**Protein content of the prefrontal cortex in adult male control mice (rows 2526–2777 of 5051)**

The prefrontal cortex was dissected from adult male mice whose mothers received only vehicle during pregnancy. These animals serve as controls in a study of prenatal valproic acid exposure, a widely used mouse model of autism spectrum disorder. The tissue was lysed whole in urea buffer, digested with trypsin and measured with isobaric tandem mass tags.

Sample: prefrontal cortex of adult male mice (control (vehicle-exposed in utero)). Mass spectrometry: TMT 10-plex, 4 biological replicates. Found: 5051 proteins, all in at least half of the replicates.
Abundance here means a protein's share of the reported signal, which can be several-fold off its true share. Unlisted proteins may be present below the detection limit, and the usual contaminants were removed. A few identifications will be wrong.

Transcription factor BTF3 (Btf3): 77 ppm; Nuclear protein localization protein 4 homolog (Nploc4): 77 ppm; Syntaxin-binding protein 6 (Stxbp6): 77 ppm; Small ribosomal subunit protein eS24 (Rps24): 77 ppm; 26S proteasome non-ATPase regulatory subunit 9 (Psmd9): 77 ppm; BolA-like protein 2 (Bola2): 77 ppm; Mitochondrial import inner membrane translocase subunit Tim13 (Timm13): 77 ppm; Magnesium-dependent phosphatase 1 (Mdp1): 77 ppm; Protein SEC13 homolog (Sec13): 76 ppm; Synaptotagmin-17 (Syt17): 76 ppm; 5'-3' exonuclease PLD3 (Pld3): 76 ppm; Heterogeneous nuclear ribonucleoprotein H3 (Hnrnph3): 76 ppm; TSC22 domain family protein 1 (Tsc22d1): 76 ppm; Glutathione S-transferase kappa 1 (Gstk1): 76 ppm.
L-2-hydroxyglutarate dehydrogenase, mitochondrial (L2hgdh): 76 ppm; Vacuolar protein sorting-associated protein 26A (Vps26a): 76 ppm; Heat shock factor-binding protein 1 (Hsbp1): 76 ppm; Kv channel-interacting protein 4 (Kcnip4): 76 ppm; Dipeptidyl peptidase 9 (Dpp9): 76 ppm; Protein XRP2 (Rp2): 76 ppm; Ubiquitin-like protein NEDD8 (Nedd8): 76 ppm; Calmin (Clmn): 76 ppm; MAM domain-containing glycosylphosphatidylinositol anchor protein 2 (Mdga2): 76 ppm; Protein phosphatase 1F (Ppm1f): 76 ppm; Serine/threonine-protein kinase TAO2 (Taok2): 76 ppm; SWI/SNF-related matrix-associated actin-dependent regulator of chromatin subfamily A member 5 (Smarca5): 75 ppm; Thioredoxin reductase 2, mitochondrial (Txnrd2): 75 ppm; Prenylcysteine oxidase 1 (Pcyox1): 75 ppm.
Ethylmalonyl-CoA decarboxylase (Echdc1): 75 ppm; Syntaxin-binding protein 3 (Stxbp3): 75 ppm; Large ribosomal subunit protein uL6 (Rpl9): 75 ppm; Polyadenylate-binding protein-interacting protein 1 (Paip1): 75 ppm; BAG family molecular chaperone regulator 5 (Bag5): 75 ppm; Histone-arginine methyltransferase CARM1 (Carm1): 75 ppm; Bifunctional epoxide hydrolase 2 (Ephx2): 75 ppm; Translation initiation factor eIF2B subunit delta (Eif2b4): 75 ppm; Potassium voltage-gated channel subfamily A member 1 (Kcna1): 74 ppm; Zinc finger FYVE domain-containing protein 1 (Zfyve1): 74 ppm; Estradiol 17-beta-dehydrogenase 11 (Hsd17b11): 74 ppm; Charged multivesicular body protein 1B2 (Chmp1b2): 74 ppm; Large ribosomal subunit protein eL39 (Rpl39): 74 ppm; Alpha-1-antitrypsin 1-2 (Serpina1b/Serpina1d): 74 ppm.
Large ribosomal subunit protein mL43 (Mrpl43): 74 ppm; Choline transporter-like protein 1 (Slc44a1): 74 ppm; Diacylglycerol kinase theta (Dgkq): 74 ppm; Lysosome membrane protein 2 (Scarb2): 74 ppm; E3 ubiquitin-protein ligase TRIM32 (Trim32): 74 ppm; Gamma-glutamylcyclotransferase (Ggct): 74 ppm; Protocadherin 17 (Pcdh17): 74 ppm; Malonyl-CoA decarboxylase, mitochondrial (Mlycd): 74 ppm; Jouberin (Ahi1): 74 ppm; Gamma-synuclein (Sncg): 74 ppm; Mitochondrial carnitine/acylcarnitine carrier protein (Slc25a20): 74 ppm; UDP-glucose 4-epimerase (Gale): 74 ppm; Fibulin-5 (Fbln5): 74 ppm; Tropomodulin-1 (Tmod1): 74 ppm.
5'-nucleotidase domain-containing protein 3 (Nt5dc3): 73 ppm; Procathepsin L (Ctsl): 73 ppm; MICOS complex subunit Mic26 (Apoo): 73 ppm; Nuclear receptor coactivator 5 (Ncoa5): 73 ppm; Voltage-dependent calcium channel gamma-3 subunit (Cacng3): 73 ppm; Filamin-B (Flnb): 73 ppm; Caskin-2 (Caskin2): 73 ppm; SNF-related serine/threonine-protein kinase (Snrk): 73 ppm; MAP/microtubule affinity-regulating kinase 4 (Mark4): 73 ppm; Monocarboxylate transporter 2 (Slc16a7): 73 ppm; Ubiquitin carboxyl-terminal hydrolase isozyme L5 (Uchl5): 73 ppm; Legumain (Lgmn): 73 ppm; Chondroitin sulfate proteoglycan 4 (Cspg4): 73 ppm; GDNF family receptor alpha-2 (Gfra2): 73 ppm.
AH receptor-interacting protein (Aip): 73 ppm; Proteasome activator complex subunit 2 (Psme2): 72 ppm; Membrane-associated guanylate kinase, WW and PDZ domain-containing protein 3 (Magi3): 72 ppm; Chromogranin-A (Chga): 72 ppm; Elongator complex protein 2 (Elp2): 72 ppm; UDP-N-acetylhexosamine pyrophosphorylase (Uap1): 72 ppm; Tubulin-specific chaperone E (Tbce): 72 ppm; Protein tyrosine phosphatase type IVA 2 (Ptp4a2): 72 ppm; Peroxisomal acyl-coenzyme A oxidase 1 (Acox1): 72 ppm; Eukaryotic translation initiation factor 2A (Eif2a): 72 ppm; Dehydrogenase/reductase SDR family member 7B (Dhrs7b): 72 ppm; Eukaryotic translation initiation factor 2B, subunit 3 (Eif2b3): 72 ppm; L-fucose kinase (Fcsk): 72 ppm; Semaphorin-4A (Sema4a): 72 ppm.
Elongator complex protein 4 (Elp4): 72 ppm; Partner of Y14 and mago (Pym1): 72 ppm; Threonine--tRNA ligase, mitochondrial (Tars2): 72 ppm; Nuclear pore membrane glycoprotein 210 (Nup210): 72 ppm; SURP and G-patch domain-containing protein 2 (Sugp2): 72 ppm; Adenylate cyclase type 8 (Adcy8): 71 ppm; Serine/threonine-protein kinase MRCK alpha (Cdc42bpa): 71 ppm; Proteasome subunit beta type-3 (Psmb3): 71 ppm; Dual specificity tyrosine-phosphorylation-regulated kinase 1A (Dyrk1a/Dyrk1b): 71 ppm; Leucine-rich repeat transmembrane neuronal protein 1 (Lrrtm1): 71 ppm; Enhancer of mRNA-decapping protein 3 (Edc3): 71 ppm; Sec24-related gene family, member B (S. cerevisiae) (Sec24b): 71 ppm; FMR1-interacting protein NUFIP2 (Nufip2): 71 ppm; Protein adenylyltransferase SelO, mitochondrial (Selenoo): 71 ppm.
Rab proteins geranylgeranyltransferase component A 1 (Chm): 71 ppm; Nucleolar transcription factor 1 (Ubtf): 71 ppm; Atlastin-3 (Atl3): 71 ppm; Protein OSCP1 (Oscp1): 71 ppm; LysM and putative peptidoglycan-binding domain-containing protein 1 (Lysmd1): 71 ppm; Ubiquitin-fold modifier 1 (Ufm1): 71 ppm; Calpain-1 catalytic subunit (Capn1): 71 ppm; Protein phosphatase 1 regulatory subunit 1A (Ppp1r1a): 71 ppm; Large ribosomal subunit protein mL65 (Mrps30): 71 ppm; DnaJ homolog subfamily A member 4 (Dnaja4): 71 ppm; Gamma-aminobutyric acid receptor subunit beta-2 (Gabrb2): 70 ppm; Splicing factor 45 (Rbm17): 70 ppm; Hepatic and glial cell adhesion molecule (Hepacam): 70 ppm; Nectin-1 (Nectin1): 70 ppm.
BRISC and BRCA1-A complex member 1 (Babam1): 70 ppm; Large ribosomal subunit protein eL22 (Rpl22): 70 ppm; FACT complex subunit SSRP1 (Ssrp1): 70 ppm; Histone deacetylase 4 (Hdac4): 70 ppm; Galectin-1 (Lgals1): 70 ppm; Pre-mRNA 3'-end-processing factor FIP1 (Fip1l1): 70 ppm; Late secretory pathway protein AVL9 homolog (Avl9): 70 ppm; Cadherin EGF LAG seven-pass G-type receptor 2 (Celsr2): 70 ppm; Mitochondrial potassium channel ATP-binding subunit (Abcb8): 70 ppm; Ras-related protein Rab-3B (Rab3b): 70 ppm; Cleavage stimulation factor subunit 2 (Cstf2): 70 ppm; RNA-binding protein 39 (Rbm39): 70 ppm; Ubiquitin carboxyl-terminal hydrolase 8 (Usp8): 70 ppm; E3 ubiquitin-protein ligase HECW1 (Hecw1): 70 ppm.
Alanyl-tRNA editing protein Aarsd1 (Aarsd1): 70 ppm; Dual E2 ubiquitin-conjugating enzyme/E3 ubiquitin-protein ligase BIRC6 (Birc6): 70 ppm; Arf-GAP with GTPase, ANK repeat and PH domain-containing protein 1 (Agap1): 70 ppm; Disheveled-associated activator of morphogenesis 2 (Daam2): 70 ppm; Sodium channel regulatory subunit beta-1 (Scn1b): 70 ppm; Huntingtin-associated protein 1 (Hap1): 70 ppm; R3H domain-containing protein 2 (R3hdm2): 70 ppm; F-box/LRR-repeat protein 16 (Fbxl16): 69 ppm; WD repeat-containing protein 26 (Wdr26): 69 ppm; Sorting nexin-32 (Snx32): 69 ppm; Spondin-1 (Spon1): 69 ppm; Reticulon-4 receptor-like 2 (Rtn4rl2): 69 ppm; Proteasome subunit beta type-1 (Psmb1): 69 ppm; Zinc finger protein ZPR1 (Zpr1): 69 ppm.
(3R)-3-hydroxyacyl-CoA dehydrogenase (Hsd17b8): 69 ppm; Protein mago nashi homolog 2 (Magohb/Magoh): 69 ppm; Embigin (Emb): 69 ppm; Transcription elongation regulator 1 (Tcerg1): 69 ppm; Translation initiation factor eIF2B subunit beta (Eif2b2): 69 ppm; CAAX prenyl protease 1 homolog (Zmpste24): 69 ppm; Sodium channel protein type 1 subunit alpha (Scn1a): 69 ppm; Fibrinogen beta chain (Fgb): 69 ppm; Cytoglobin (Cygb): 69 ppm; Pleckstrin homology domain-containing family A member 6 (Plekha6): 69 ppm; SNW domain-containing protein 1 (Snw1): 69 ppm; N-chimaerin (Chn1): 69 ppm; Acyl-protein thioesterase 1 (Lypla1): 69 ppm; Selenocysteine lyase (Scly): 69 ppm.
SAP domain-containing ribonucleoprotein (Sarnp): 69 ppm; Syntaxin-5 (Stx5): 69 ppm; Mitochondrial import receptor subunit TOM40 homolog (Tomm40): 69 ppm; G-protein coupled receptor-associated protein LMBRD2 (Lmbrd2): 69 ppm; Small ribosomal subunit protein uS15m (Mrps15): 69 ppm; NLR family member X1 (Nlrx1): 68 ppm; NAD(P)H dehydrogenase [quinone] 1 (Nqo1): 68 ppm; Iron-sulfur cluster assembly 1 homolog, mitochondrial (Isca1): 68 ppm; Protein FAM81A (Fam81a): 68 ppm; Long-chain-fatty-acid--CoA ligase 4 (Acsl4): 68 ppm; Protein shisa-7 (Shisa7): 68 ppm; Platelet-activating factor acetylhydrolase IB subunit alpha1 (Pafah1b3): 68 ppm; Glutamate--cysteine ligase regulatory subunit (Gclm): 68 ppm; Metaxin 3 (Mtx3): 68 ppm.
Transcription elongation factor SPT5 (Supt5h): 68 ppm; Phosphomannomutase 2 (Pmm2): 68 ppm; Dynactin subunit 5 (Dctn5): 68 ppm; Sodium-coupled neutral amino acid transporter 3 (Slc38a3): 68 ppm; Protein BUD31 homolog (Bud31): 68 ppm; Annexin A4 (Anxa4): 68 ppm; tRNA N6-adenosine threonylcarbamoyltransferase (Osgep): 68 ppm; Fasciculation and elongation protein zeta-1 (Fez1): 68 ppm; Mitochondrial import inner membrane translocase subunit TIM14 (Dnajc19): 68 ppm; Alpha-ketoglutarate-dependent dioxygenase FTO (Fto): 67 ppm; ADP-ribosylation factor-binding protein GGA1 (Gga1): 67 ppm; Gasdermin-E (Gsdme): 67 ppm; Double zinc ribbon and ankyrin repeat-containing protein 1 (Dzank1): 67 ppm; Tyrosine-protein phosphatase non-receptor type 5 (Ptpn5): 67 ppm.
Protein ERGIC-53 (Lman1): 67 ppm; APC membrane recruitment protein 2 (Amer2): 67 ppm; Vacuolar protein sorting-associated protein 8 homolog (Vps8): 67 ppm; Muscleblind-like protein 1 (Mbnl1): 67 ppm; Electroneutral sodium bicarbonate exchanger 1 (Slc4a8): 67 ppm; Serine/arginine repetitive matrix protein 1 (Srrm1): 67 ppm; DnaJ homolog subfamily B member 12 (Dnajb12): 67 ppm; Protein tweety homolog 1 (Ttyh1): 67 ppm; Protein LSM14 homolog A (Lsm14a): 67 ppm; Ermin (Ermn): 67 ppm; WD repeat-containing protein 13 (Wdr13): 67 ppm; WD40 repeat-containing protein SMU1 (Smu1): 67 ppm; PITH domain-containing protein 1 (Pithd1): 67 ppm; RUN and FYVE domain-containing protein 1 (Rufy1): 67 ppm.
Optic atrophy 3 protein homolog (Opa3): 67 ppm; Ribosomal protein S6 kinase alpha-2 (Rps6ka2): 67 ppm; Tetratricopeptide repeat protein 9A (Ttc9): 67 ppm; Holocytochrome c-type synthase (Hccs): 66 ppm; tRNA wybutosine-synthesizing protein 4 (Lcmt2): 66 ppm; PRKCA-binding protein (Pick1): 66 ppm; Neuronal calcium sensor 1 (Ncs1): 66 ppm; Persulfide dioxygenase ETHE1, mitochondrial (Ethe1): 66 ppm; Guanine nucleotide-binding protein subunit beta-4 (Gnb4): 66 ppm; Phospholipid-transporting ATPase IB (Atp8a2): 66 ppm; Cytoplasmic protein NCK2 (Nck2): 66 ppm; E3 ubiquitin-protein ligase ARIH1 (Arih1): 66 ppm; mRNA cap guanine-N(7) methyltransferase (Rnmt): 66 ppm; AP-3 complex subunit sigma-2 (Ap3s2): 66 ppm.
DnaJ homolog subfamily B member 4 (Dnajb4): 66 ppm; Geranylgeranyl pyrophosphate synthase (Ggps1): 66 ppm; FAD synthase (Flad1): 66 ppm; Nuclear receptor-interacting protein 2 (Nrip2): 66 ppm; TBC domain-containing protein kinase-like protein (Tbck): 66 ppm; Phosphatidylinositol 5-phosphate 4-kinase type-2 alpha (Pip4k2a): 66 ppm; Tetraspanin-7 (Tspan7): 66 ppm; Small ubiquitin-related modifier 3 (Sumo3): 66 ppm; NADH dehydrogenase [ubiquinone] 1 beta subcomplex subunit 2, mitochondrial (Ndufb2): 66 ppm; Diacylglycerol lipase-alpha (Dagla): 66 ppm; Glutamate carboxypeptidase 2 (Folh1): 65 ppm; Serine/threonine-protein phosphatase 6 regulatory subunit 3 (Ppp6r3): 65 ppm; Plexin-D1 (Plxnd1): 65 ppm; Pirin (Pir): 65 ppm.
Nucleosome assembly protein 1-like 5 (Nap1l5): 65 ppm; Cerebellin-2 (Cbln2): 65 ppm; Luc7-like protein 3 (Luc7l3): 65 ppm; Polyribonucleotide nucleotidyltransferase 1, mitochondrial (Pnpt1): 65 ppm; Probable N-acetyltransferase 14 (Nat14): 65 ppm; Transcriptional repressor p66-beta (Gatad2b): 65 ppm; Adenosine 5'-monophosphoramidase HINT2 (Hint2): 65 ppm; Alanine aminotransferase 1 (Gpt): 65 ppm; Junctional cadherin 5-associated protein (Jcad): 65 ppm; YTH domain-containing protein 1 (Ythdc1): 65 ppm; Programmed cell death protein 6 (Pdcd6): 65 ppm; Chaperone Ric-8A (Ric8a): 65 ppm; 4'-phosphopantetheine phosphatase (Pank4): 65 ppm; DnaJ homolog subfamily B member 6 (Dnajb6): 65 ppm.
Sorting nexin-16 (Snx16): 65 ppm; Acetyl-coenzyme A synthetase 2-like, mitochondrial (Acss1): 65 ppm; WD repeat domain phosphoinositide-interacting protein 3 (Wdr45b): 65 ppm; Probable leucine--tRNA ligase, mitochondrial (Lars2): 65 ppm; Ubiquitin-fold modifier-conjugating enzyme 1 (Ufc1): 65 ppm; Hepatoma-derived growth factor-related protein 3 (Hdgfl3): 65 ppm; Aromatic-L-amino-acid decarboxylase (Ddc): 64 ppm; Epoxide hydrolase 1 (Ephx1): 64 ppm; Small ribosomal subunit protein mS22 (Mrps22): 64 ppm; Casein kinase II subunit beta (Csnk2b): 64 ppm; Diacylglycerol kinase epsilon (Dgke): 64 ppm; Maleylacetoacetate isomerase (Gstz1): 64 ppm; Solute carrier family 12 member 9 (Slc12a9): 64 ppm; Transmembrane emp24 domain-containing protein 9 (Tmed9): 64 ppm.